Title: TIMM13 – Mitochondrial import inner membrane translocase subunit, Felis catus [A0A337SU38]

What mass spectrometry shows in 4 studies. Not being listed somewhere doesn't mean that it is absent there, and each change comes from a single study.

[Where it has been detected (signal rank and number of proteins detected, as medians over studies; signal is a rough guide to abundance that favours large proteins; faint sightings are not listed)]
- oocytes; no. 380 of 3200 (1 study)
- skeletal muscle; no. 500 of 2100 (1 study)
- heart; no. 330 of 530 (1 study)
- renal cortex; no. 1400 of 2600 (1 study)
- renal medulla; no. 1500 of 2400 (1 study)